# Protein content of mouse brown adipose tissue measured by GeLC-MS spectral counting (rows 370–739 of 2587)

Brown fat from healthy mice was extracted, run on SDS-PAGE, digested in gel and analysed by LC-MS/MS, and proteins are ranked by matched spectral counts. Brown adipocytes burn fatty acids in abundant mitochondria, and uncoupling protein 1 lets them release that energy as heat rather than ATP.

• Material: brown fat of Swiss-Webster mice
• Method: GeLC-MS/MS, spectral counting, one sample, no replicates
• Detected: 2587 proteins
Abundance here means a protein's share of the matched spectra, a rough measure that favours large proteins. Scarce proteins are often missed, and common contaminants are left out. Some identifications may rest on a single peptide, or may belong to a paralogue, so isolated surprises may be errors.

Lrba (Lipopolysaccharide-responsive and beige-like anchor protein): 0.057%; Ndufa5 (NADH dehydrogenase [ubiquinone] 1 alpha subcomplex subunit 5): 0.057%; Acox1 (Peroxisomal acyl-coenzyme A oxidase 1): 0.057%; Eif4a1 (Eukaryotic initiation factor 4A-I): 0.057%; Uba52 (Ubiquitin-ribosomal protein eL40 fusion protein): 0.057%; Ndufb6 (NADH dehydrogenase [ubiquinone] 1 beta subcomplex subunit 6): 0.057%; Cct2 (T-complex protein 1 subunit beta): 0.057%; Cox5a (Cytochrome c oxidase subunit 5A, mitochondrial): 0.057%; Scp2 (Sterol carrier protein 2): 0.057%; Comt1 (Catechol O-methyltransferase): 0.055%; Slc25a1 (Tricarboxylate transport protein, mitochondrial): 0.055%.
Fabp5 (Fatty acid-binding protein 5): 0.055%; Maob (Amine oxidase [flavin-containing] B): 0.055%; Pfas (Phosphoribosylformylglycinamidine synthase): 0.055%; Rpn1 (Dolichyl-diphosphooligosaccharide--protein glycosyltransferase subunit 1): 0.055%; Pdia4 (Protein disulfide-isomerase A4): 0.055%; Acsf3 (Malonate--CoA ligase ACSF3, mitochondrial): 0.055%; Gm11273 (cytochrome c oxidase, subunit Vb): 0.055%; Ndufc2 (NADH dehydrogenase [ubiquinone] 1 subunit C2): 0.054%; Ndufa13 (NADH dehydrogenase [ubiquinone] 1 alpha subcomplex subunit 13): 0.054%; Acss2 (Acetyl-coenzyme A synthetase, cytoplasmic): 0.054%; Prdx6 (Peroxiredoxin-6): 0.054%.
Echdc1 (Ethylmalonyl-CoA decarboxylase): 0.054%; Eef1g (Elongation factor 1-gamma): 0.054%; Dars (Aspartyl-tRNA synthetase, cytoplasmic): 0.054%; Spr (Sepiapterin reductase): 0.054%; Timm44 (Mitochondrial import inner membrane translocase subunit TIM44): 0.054%; Uso1 (General vesicular transport factor p115): 0.054%; Krt19 (Keratin, type I cytoskeletal 19): 0.054%; Itgb1 (Integrin beta-1): 0.054%; Eif3c (Eukaryotic translation initiation factor 3 subunit C): 0.053%; Eea1 (Early endosome antigen 1): 0.053%; Gstm2 (Glutathione S-transferase Mu 2): 0.053%.
Mrc1 (Macrophage mannose receptor 1): 0.053%; Cps1 (Carbamoyl-phosphate synthase [ammonia], mitochondrial): 0.053%; Mb (Myoglobin): 0.053%; Lnpep (Leucyl-cystinyl aminopeptidase): 0.053%; Slc25a11 (Mitochondrial 2-oxoglutarate/malate carrier protein): 0.052%; Capn2 (Calpain-2 catalytic subunit): 0.052%; Uqcrb (Cytochrome b-c1 complex subunit 7): 0.052%; Adssl1 (Adenylosuccinate synthetase isozyme 1): 0.052%; Rps3 (Small ribosomal subunit protein uS3): 0.052%; Nampt (Nicotinamide phosphoribosyltransferase): 0.052%; Fah (Fumarylacetoacetase): 0.052%.
Nomo1 (BOS complex subunit NOMO1): 0.052%; C1qbp (Complement component 1 Q subcomponent-binding protein, mitochondrial): 0.052%; Gstz1 (Maleylacetoacetate isomerase): 0.05%; Acsm3 (Acyl-coenzyme A synthetase ACSM3, mitochondrial): 0.05%; Ndrg2 (Protein NDRG2): 0.05%; Rab1 (Ras-related protein Rab-1A): 0.05%; Ndufb10 (NADH dehydrogenase [ubiquinone] 1 beta subcomplex subunit 10): 0.05%; Fam82b (Regulator of microtubule dynamics protein 1): 0.05%; Apoa1 (Apolipoprotein A-I): 0.05%; Pdhx (Pyruvate dehydrogenase protein X component, mitochondrial): 0.049%; Mvp (Major vault protein): 0.049%.
Rtn4 (Reticulon-4): 0.049%; Gart (Trifunctional purine biosynthetic protein adenosine-3): 0.049%; Ndufb11 (NADH dehydrogenase [ubiquinone] 1 beta subcomplex subunit 11, mitochondrial): 0.049%; Bcl2l13 (Bcl-2-like protein 13): 0.049%; Slc25a35 (Solute carrier family 25 member 35): 0.049%; Fam120a (Constitutive coactivator of PPAR-gamma-like protein 1): 0.049%; Gstk1 (Glutathione S-transferase kappa 1): 0.049%; Mars (Methionyl-tRNA synthetase, cytoplasmic): 0.049%; Sept9 (Septin-9): 0.048%; Lars2 (Probable leucine--tRNA ligase, mitochondrial): 0.048%; Ndufa8 (NADH dehydrogenase [ubiquinone] 1 alpha subcomplex subunit 8): 0.048%.
2310001A20Rik (Adipocyte plasma membrane-associated protein): 0.048%; Brp44l (Brain protein 44-like protein): 0.048%; Pitrm1 (Presequence protease, mitochondrial): 0.048%; Hsph1 (Heat shock protein 105 kDa): 0.048%; Mtch2 (Mitochondrial carrier homolog 2): 0.048%; Acad10 (Acyl-CoA dehydrogenase family member 10): 0.048%; Selenbp2 (Selenium-binding protein 2): 0.048%; Gmps (GMP synthase [glutamine-hydrolyzing]): 0.048%; Car2 (Carbonic anhydrase 2): 0.048%; Ppia (Peptidyl-prolyl cis-trans isomerase A): 0.048%; Pcyox1 (Prenylcysteine oxidase 1): 0.048%.
Zzef1 (Zinc finger ZZ-type and EF-hand domain-containing protein 1): 0.046%; Acat2 (Acetyl-CoA acetyltransferase, cytosolic): 0.046%; Ndufb8 (NADH dehydrogenase [ubiquinone] 1 beta subcomplex subunit 8, mitochondrial): 0.046%; Ndufa4 (Cytochrome c oxidase subunit NDUFA4): 0.046%; Ank1 (Ankyrin-1): 0.046%; Upf1 (Regulator of nonsense transcripts 1): 0.046%; Chdh (Choline dehydrogenase, mitochondrial): 0.046%; Ipo7 (Importin-7): 0.046%; Mgst1 (Microsomal glutathione S-transferase 1): 0.046%; Xpo1 (Exportin-1): 0.046%; Coq7 (NADPH-dependent 3-demethoxyubiquinone 3-hydroxylase, mitochondrial): 0.046%.
Cse1l (Exportin-2): 0.046%; Aars (Alanyl-tRNA synthetase, cytoplasmic): 0.046%; 4931406C07Rik (Ester hydrolase C11orf54 homolog): 0.046%; Mosc2 (MOSC domain-containing protein 2, mitochondrial): 0.045%; Gars (Glycyl-tRNA synthetase): 0.045%; Ftl1 (Ferritin light chain 1): 0.045%; Mavs (Mitochondrial antiviral-signaling protein): 0.045%; Gfm1 (Elongation factor G, mitochondrial): 0.045%; Agpat2 (1-acyl-sn-glycerol-3-phosphate acyltransferase beta): 0.045%; Apoa4 (Apolipoprotein A-IV): 0.045%; Atp6v1a (V-type proton ATPase catalytic subunit A): 0.045%.
Ndufb9 (NADH dehydrogenase [ubiquinone] 1 beta subcomplex subunit 9): 0.045%; Usp14 (Ubiquitin carboxyl-terminal hydrolase 14): 0.044%; Ipo5 (Importin-5): 0.044%; Tfrc (Transferrin receptor protein 1): 0.044%; Ak1 (Adenylate kinase isoenzyme 1): 0.044%; H6pd (GDH/6PGL endoplasmic bifunctional protein): 0.044%; Mtor (Serine/threonine-protein kinase mTOR): 0.044%; Pdk2 ([Pyruvate dehydrogenase (acetyl-transferring)] kinase isozyme 2, mitochondrial): 0.044%; Pebp1 (Phosphatidylethanolamine-binding protein 1): 0.044%; Ipo9 (Importin-9): 0.044%; Prep (Prolyl endopeptidase): 0.044%.
Mybpc2 (Myosin-binding protein C, fast-type): 0.044%; Copg (Putative uncharacterized protein): 0.043%; Vim (Vimentin): 0.043%; Adhfe1 (Hydroxyacid-oxoacid transhydrogenase, mitochondrial): 0.043%; Arhgdia (Rho GDP-dissociation inhibitor 1): 0.043%; Cbr1 (Carbonyl reductase [NADPH] 1): 0.043%; Hspb1 (Heat shock protein beta-1): 0.043%; Got2 (Aspartate aminotransferase, mitochondrial): 0.043%; Bsg (Basigin): 0.043%; Pfn1 (Profilin-1): 0.043%; Myh11 (Myosin-11): 0.043%.
Cct3 (T-complex protein 1 subunit gamma): 0.043%; Ahcy (Adenosylhomocysteinase): 0.043%; Csde1 (Cold shock domain-containing protein E1): 0.043%; Klhdc7a (Kelch domain-containing protein 7A): 0.043%; X99384 (Paladin): 0.043%; Ryr1 (Ryanodine receptor 1): 0.043%; Lta4h (Leukotriene A-4 hydrolase): 0.041%; Ckmt2 (Creatine kinase S-type, mitochondrial): 0.041%; Sec24c (Sec24 related gene family, member C): 0.041%; Ap1b1 (AP-1 complex subunit beta-1): 0.041%; Hnrnpu (Heterogeneous nuclear ribonucleoprotein U): 0.041%.
Ndufs8 (NADH dehydrogenase [ubiquinone] iron-sulfur protein 8, mitochondrial): 0.041%; Serpinh1 (Serpin H1): 0.041%; Vdac3 (Non-selective voltage-gated ion channel VDAC3): 0.041%; Mrps36 (28S ribosomal protein S36, mitochondrial): 0.041%; Ptges2 (Prostaglandin E synthase 2): 0.041%; Arf2 (ADP-ribosylation factor 2): 0.041%; Mtap1b (Microtubule-associated protein 1B): 0.041%; Pi4ka (Phosphatidylinositol 4-kinase alpha): 0.041%; Ivd (Isovaleryl-CoA dehydrogenase, mitochondrial): 0.041%; C2 (Complement C2): 0.041%; Qars (Putative uncharacterized protein): 0.041%.
Dgat1 (Diacylglycerol O-acyltransferase 1): 0.041%; Hspa4l (Heat shock 70 kDa protein 4L): 0.041%; Snx2 (Sorting nexin-2): 0.041%; Epb4.1l2 (4.1G protein): 0.041%; Erap1 (Endoplasmic reticulum aminopeptidase 1): 0.041%; Lum (Lumican): 0.041%; IPI00116169 (NADH-ubiquinone oxidoreductase chain 2): 0.041%; Ap2a1 (AP-2 complex subunit alpha-1): 0.041%; Ppp2r1a (Serine/threonine-protein phosphatase 2A 65 kDa regulatory subunit A alpha isoform): 0.04%; Rnpep (Aminopeptidase B): 0.04%; Adh1 (Alcohol dehydrogenase 1): 0.04%.
Itih4 (Inter alpha-trypsin inhibitor, heavy chain 4): 0.04%; Atl3 (Atlastin-3): 0.04%; Numa1 (Nuclear mitotic apparatus protein 1): 0.04%; Gvin1 (Interferon-induced very large GTPase 1): 0.04%; Psmd3 (26S proteasome non-ATPase regulatory subunit 3): 0.04%; Kif5b (Kinesin-1 heavy chain): 0.04%; Acad8 (Isobutyryl-CoA dehydrogenase, mitochondrial): 0.04%; Hsd17b12 (Very-long-chain 3-oxoacyl-CoA reductase): 0.04%; C4b (Complement C4-B): 0.04%; Cct4 (T-complex protein 1 subunit delta): 0.04%; Tcp1 (T-complex protein 1 subunit alpha): 0.039%.
Tmem14c (Transmembrane protein 14C): 0.039%; Ap2a2 (AP-2 complex subunit alpha-2): 0.039%; Mccc2 (Methylcrotonoyl-CoA carboxylase beta chain, mitochondrial): 0.039%; LOC100047603 (Disks large homolog 1): 0.039%; Suox (Sulfite oxidase, mitochondrial): 0.039%; Tns1 (Tensin-1): 0.039%; Dpp3 (Dipeptidyl peptidase 3): 0.039%; Ctsb (Cathepsin B): 0.039%; Sacm1l (Phosphatidylinositol-3-phosphatase SAC1): 0.039%; Usp24 (Ubiquitin carboxyl-terminal hydrolase 24): 0.039%; Tst (Thiosulfate sulfurtransferase): 0.037%.
Nsf (Vesicle-fusing ATPase): 0.037%; Ghitm (Growth hormone-inducible transmembrane protein): 0.037%; Acaa1a (3-ketoacyl-CoA thiolase A, peroxisomal): 0.037%; Ahsg (Alpha-2-HS-glycoprotein): 0.037%; Isoc2a (Isochorismatase domain-containing protein 2A): 0.037%; Tagln2 (Transgelin-2): 0.037%; LOC100046995 (Bifunctional purine biosynthesis protein PURH): 0.037%; Apeh (Acylamino-acid-releasing enzyme): 0.037%; Qdpr (Dihydropteridine reductase): 0.037%; Stat5a (Signal transducer and activator of transcription 5A): 0.037%; Pls3 (Plastin-3): 0.037%.
Khsrp (Far upstream element-binding protein 2): 0.037%; Narg1 (NMDA receptor-regulated protein 1): 0.037%; Mfn2 (Mitofusin-2): 0.037%; Ctnna1 (Catenin alpha-1): 0.037%; H2-Ke6 (Estradiol 17-beta-dehydrogenase 8): 0.037%; Slc1a5 (Neutral amino acid transporter B(0)): 0.037%; Esd (S-formylglutathione hydrolase): 0.037%; Arfgef2 (Brefeldin A-inhibited guanine nucleotide-exchange protein 2): 0.037%; Gdi1 (Rab GDP dissociation inhibitor alpha): 0.037%; Fmo1 (Flavin-containing monooxygenase 1): 0.037%; Ywhag (14-3-3 protein gamma): 0.037%.
Vwa5a (von Willebrand factor A domain-containing protein 5A): 0.037%; Echdc3 (Enoyl-CoA hydratase domain-containing protein 3, mitochondrial): 0.037%; Mtx2 (Metaxin-2): 0.037%; Gsto1 (Glutathione S-transferase omega-1): 0.036%; Coasy (Bifunctional coenzyme A synthase): 0.036%; F13a1 (Coagulation factor XIII A chain): 0.036%; Ndufa6 (NADH dehydrogenase [ubiquinone] 1 alpha subcomplex subunit 6): 0.036%; Kng1 (Kininogen-1): 0.036%; Park7 (Parkinson disease protein 7 homolog): 0.036%; Acss3 (Acyl-CoA synthetase short-chain family member 3, mitochondrial): 0.036%; Akr1b3 (Aldose reductase): 0.036%.
Nckap1 (Nck-associated protein 1): 0.036%; Acot9 (Acyl-coenzyme A thioesterase 9, mitochondrial): 0.036%; Ndufs4 (NADH dehydrogenase [ubiquinone] iron-sulfur protein 4, mitochondrial): 0.036%; Caprin1 (Caprin-1): 0.036%; Ftl2 (Ferritin light chain 2): 0.036%; LOC100047429 (ATP synthase subunit O, mitochondrial): 0.036%; Capn1 (Calpain-1 catalytic subunit): 0.036%; Atp5f1 (ATP synthase subunit b, mitochondrial): 0.036%; Lgals1 (Galectin-1): 0.036%; Fam82a2 (Regulator of microtubule dynamics protein 3): 0.036%; Dsp (Desmoplakin): 0.036%.
Cox6b1 (Cytochrome c oxidase subunit 6B1): 0.036%; Rab7 (Ras-related protein Rab-7a): 0.036%; Nnt (NAD(P) transhydrogenase, mitochondrial): 0.036%; Cbr4 (3-oxoacyl-[acyl-carrier-protein] reductase): 0.035%; Rhoc (Rho-related GTP-binding protein RhoC): 0.035%; Kars (lysyl-tRNA synthetase isoform 1): 0.035%; Cct6a (T-complex protein 1 subunit zeta): 0.035%; Cdc42bpb (Serine/threonine-protein kinase MRCK beta): 0.035%; Gstm1 (Glutathione S-transferase Mu 1): 0.035%; Pnp1 (Purine nucleoside phosphorylase): 0.035%; Cdh13 (Cadherin-13): 0.035%.
Ppa2 (Inorganic pyrophosphatase 2, mitochondrial): 0.035%; Dnpep (Aspartyl aminopeptidase): 0.035%; Tars (Threonyl-tRNA synthetase, cytoplasmic): 0.035%; Clpx (ATP-dependent clpX-like chaperone, mitochondrial): 0.035%; Prkaca (cAMP-dependent protein kinase catalytic subunit alpha): 0.035%; Ndufa7 (NADH dehydrogenase [ubiquinone] 1 alpha subcomplex subunit 7): 0.035%; Cox6a1 (Cytochrome c oxidase subunit 6A1, mitochondrial): 0.035%; Myh10 (Myosin-10): 0.035%; Spnb1 (spectrin beta 1): 0.035%; Grpel1 (GrpE protein homolog 1, mitochondrial): 0.035%; Spag9 (C-Jun-amino-terminal kinase-interacting protein 4): 0.035%.
Psme1 (Proteasome activator complex subunit 1): 0.034%; C030006K11Rik (UPF0598 protein C8orf82 homolog): 0.034%; Clip1 (CAP-Gly domain-containing linker protein 1): 0.034%; Nit2 (Omega-amidase NIT2): 0.034%; Trim28 (Transcription intermediary factor 1-beta): 0.034%; Nlrx1 (NLR family member X1): 0.034%; Ace (Angiotensin-converting enzyme): 0.034%; Dync1i2 (Cytoplasmic dynein 1 intermediate chain 2): 0.034%; Cast (Calpastatin): 0.034%; Mtap2 (Microtubule-associated protein 2): 0.034%; Nars (Asparaginyl-tRNA synthetase, cytoplasmic): 0.034%.
Chchd3 (MICOS complex subunit Mic19): 0.034%; Dst (Dystonin): 0.034%; Abcd3 (ATP-binding cassette sub-family D member 3): 0.034%; Cct5 (T-complex protein 1 subunit epsilon): 0.034%; Plaa (Phospholipase A-2-activating protein): 0.034%; Ywhaq (14-3-3 protein theta): 0.034%; Gnas (Guanine nucleotide-binding protein G(s) subunit alpha isoforms short): 0.032%; Anxa1 (Annexin A1): 0.032%; Alad (Delta-aminolevulinic acid dehydratase): 0.032%; Ddt (D-dopachrome decarboxylase): 0.032%; Anpep (Aminopeptidase N): 0.032%.
Stat1 (Signal transducer and activator of transcription 1): 0.032%; Gm3244 (NADH dehydrogenase [ubiquinone] 1 beta subcomplex subunit 4): 0.032%; Thop1 (Thimet oligopeptidase): 0.032%; Eef1a2 (Elongation factor 1-alpha 2): 0.032%; Pabpc1 (Polyadenylate-binding protein 1): 0.032%; Grhpr (Glyoxylate reductase/hydroxypyruvate reductase): 0.032%; Pvalb (Parvalbumin alpha): 0.032%; Hnrnpa2b1 (Heterogeneous nuclear ribonucleoproteins A2/B1): 0.032%; Gc (Vitamin D-binding protein): 0.032%; Aars2 (Alanine--tRNA ligase, mitochondrial): 0.032%; Rab14 (Ras-related protein Rab-14): 0.032%.
Ptpn11 (Tyrosine-protein phosphatase non-receptor type 11): 0.032%; Bat3 (Large proline-rich protein BAT3): 0.032%; Tsfm (Elongation factor Ts, mitochondrial): 0.032%; Serpina3c (Serine protease inhibitor A3C): 0.032%; Ddx1 (ATP-dependent RNA helicase DDX1): 0.031%; Rab11b (Ras-related protein Rab-11B): 0.031%; Gm14456 (Translationally-controlled tumor protein): 0.031%; Vars2 (Valine--tRNA ligase, mitochondrial): 0.031%; Rab10 (Ras-related protein Rab-10): 0.031%; Ndufs7 (NADH dehydrogenase [ubiquinone] iron-sulfur protein 7, mitochondrial): 0.031%; Slc2a4 (Solute carrier family 2, facilitated glucose transporter member 4): 0.031%.
Itga6 (Integrin alpha-6): 0.031%; Gm15387 (High mobility group protein B1): 0.031%; Nln (Neurolysin, mitochondrial): 0.031%; Slc4a4 (Electrogenic sodium bicarbonate cotransporter 1): 0.031%; Bcat2 (Branched-chain-amino-acid aminotransferase, mitochondrial): 0.031%; Tecpr1 (Tectonin beta-propeller repeat-containing protein 1): 0.031%; Aldh5a1 (Succinate-semialdehyde dehydrogenase, mitochondrial): 0.031%; Me3 (NADP-dependent malic enzyme, mitochondrial): 0.031%; Macrod1 (ADP-ribose glycohydrolase MACROD1): 0.031%; Eif3l (Eukaryotic translation initiation factor 3 subunit L): 0.031%; Itih1 (Inter-alpha-trypsin inhibitor heavy chain H1): 0.031%.
Cyb5r3 (NADH-cytochrome b5 reductase 3): 0.031%; Ap1g1 (AP-1 complex subunit gamma-1): 0.031%; Rplp0 (Large ribosomal subunit protein uL10): 0.031%; Pdia6 (Protein disulfide-isomerase A6): 0.031%; Mlycd (Malonyl-CoA decarboxylase, mitochondrial): 0.031%; Eif5a (Eukaryotic translation initiation factor 5A-1): 0.031%; Eef1d (Elongation factor 1-delta): 0.03%; Atp6v1b2 (V-type proton ATPase subunit B, brain isoform): 0.03%; Ptcd3 (Small ribosomal subunit protein mS39): 0.03%; Saps3 (Serine/threonine-protein phosphatase 6 regulatory subunit 3): 0.03%; Dcn (Decorin): 0.03%.
Fam162a (Protein FAM162A): 0.03%; Akap1 (A-kinase anchor protein 1, mitochondrial): 0.03%; Rps4x (Small ribosomal subunit protein eS4): 0.03%; Gnb1 (Guanine nucleotide-binding protein G(I)/G(S)/G(T) subunit beta-1): 0.03%; Glod4 (Glyoxalase domain-containing protein 4): 0.03%; Itsn1 (Intersectin-1): 0.03%; Fahd2a (Oxaloacetate tautomerase Fahd2a, mitochondrial): 0.03%; Add1 (Alpha-adducin): 0.03%; Gpam (Glycerol-3-phosphate acyltransferase 1, mitochondrial): 0.03%; mCG_122533 (40S ribosomal protein SA): 0.03%; Pon3 (Serum paraoxonase/lactonase 3): 0.03%.
Ppp2cb (Serine/threonine-protein phosphatase 2A catalytic subunit beta isoform): 0.03%; Adh5 (Alcohol dehydrogenase class-3): 0.03%; Dhrs4 (Dehydrogenase/reductase SDR family member 4): 0.03%; Atp2b2 (Plasma membrane calcium-transporting ATPase 2): 0.03%; Slc25a22 (Mitochondrial glutamate carrier 1): 0.03%; Ndufs6 (NADH dehydrogenase [ubiquinone] iron-sulfur protein 6, mitochondrial): 0.03%; Tbrg4 (FAST kinase domain-containing protein 4): 0.03%; Cd163 (Scavenger receptor cysteine-rich type 1 protein M130): 0.03%; Fkbp4 (Peptidyl-prolyl cis-trans isomerase FKBP4): 0.03%; Gsta4 (Glutathione S-transferase A4): 0.028%; Psma6 (Proteasome subunit alpha type-6): 0.028%.
Itih2 (Inter-alpha-trypsin inhibitor heavy chain H2): 0.028%; Postn (Periostin): 0.028%; Steap4 (Metalloreductase STEAP4): 0.028%; Mepce (7SK snRNA methylphosphate capping enzyme): 0.028%; Rnh1 (Ribonuclease inhibitor): 0.028%; Rpl4 (Large ribosomal subunit protein uL4): 0.028%; Ybx1 (Y-box-binding protein 1): 0.028%; Gcdh (Glutaryl-CoA dehydrogenase, mitochondrial): 0.028%; Rab5c (Ras-related protein Rab-5C): 0.028%; Txnrd2 (Thioredoxin reductase 2, mitochondrial): 0.028%; Rock1 (Rho-associated protein kinase 1): 0.028%.
Dnajc11 (DnaJ homolog subfamily C member 11): 0.028%; Slk (STE20-like serine/threonine-protein kinase): 0.028%; Coq5 (2-methoxy-6-polyprenyl-1,4-benzoquinol methylase, mitochondrial): 0.028%; Acadsb (Short/branched chain specific acyl-CoA dehydrogenase, mitochondrial): 0.028%; Fn1 (Fibronectin): 0.028%; Nefh (Neurofilament heavy polypeptide): 0.028%; LOC100048123 (RAC-beta serine/threonine-protein kinase): 0.028%; Fubp1 (Far upstream element-binding protein 1): 0.028%; Myl1 (Myosin light chain 1/3, skeletal muscle isoform): 0.028%; Cct7 (T-complex protein 1 subunit eta): 0.028%; Ptgr2 (Prostaglandin reductase 2): 0.028%.
Uqcrq (Cytochrome b-c1 complex subunit 8): 0.028%; Coq6 (Ubiquinone biosynthesis monooxygenase COQ6, mitochondrial): 0.027%; Pdk4 ([Pyruvate dehydrogenase (acetyl-transferring)] kinase isozyme 4, mitochondrial): 0.027%; 2310005E10Rik (aldo-keto reductase family 1, member B10): 0.027%; Ppp2r1b (Serine/threonine-protein phosphatase 2A 65 kDa regulatory subunit A beta isoform): 0.027%; Got1 (Aspartate aminotransferase, cytoplasmic): 0.027%; Vps13d (Vacuolar protein sorting 13D): 0.027%; Slc27a1 (Long-chain fatty acid transport protein 1): 0.027%; Fscn1 (Fascin): 0.027%; Rhot2 (Mitochondrial Rho GTPase 2): 0.027%; Fahd1 (Oxaloacetate tautomerase FAHD1, mitochondrial): 0.027%.
Rock2 (Rho-associated protein kinase 2): 0.027%; Pgls (6-phosphogluconolactonase): 0.027%; Bphl (Serine hydrolase BPHL): 0.027%; Serpinb6a (Serpin B6): 0.027%; Gapdhs (Glyceraldehyde-3-phosphate dehydrogenase, testis-specific): 0.027%; Acad11 (Acyl-CoA dehydrogenase family member 11): 0.027%; Psmb2 (Proteasome subunit beta type-2): 0.027%.